## Arabidopsis thaliana Probable UMP-CMP kinase 2 (UMK2)

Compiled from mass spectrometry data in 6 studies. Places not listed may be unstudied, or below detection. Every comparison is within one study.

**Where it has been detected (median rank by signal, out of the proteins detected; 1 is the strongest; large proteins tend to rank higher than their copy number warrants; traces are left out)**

• whole plant	#2900 of 10000 (1 study)
• seedling	#2500 of 5400 (3 studies, 2500 to 3700)
• root	#3200 of 6200 (2 studies, 2900 to 3400)

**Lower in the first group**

• 24 h white light vs 0 h (etiolated), in whole seedlings of Arabidopsis thaliana Col-0 grown 3 days in the dark: 2.1× (n=3)
• 48 h white light vs 0 h (etiolated), in whole seedlings of Arabidopsis thaliana Col-0 grown 3 days in the dark: 2.5× (n=3)
• 72 h white light vs 0 h (etiolated), in whole seedlings of Arabidopsis thaliana Col-0 grown 3 days in the dark: 4.8× (n=3)
• 96 h white light vs 0 h (etiolated), in whole seedlings of Arabidopsis thaliana Col-0 grown 3 days in the dark: 6.1× (n=3)

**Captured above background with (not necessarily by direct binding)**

• mRACE pull-down of MTF-labelled mitochondria vs wild-type negative control, root cultures, in mRACE affinity purifications from Arabidopsis thaliana root cultures: 2.5× (n=3)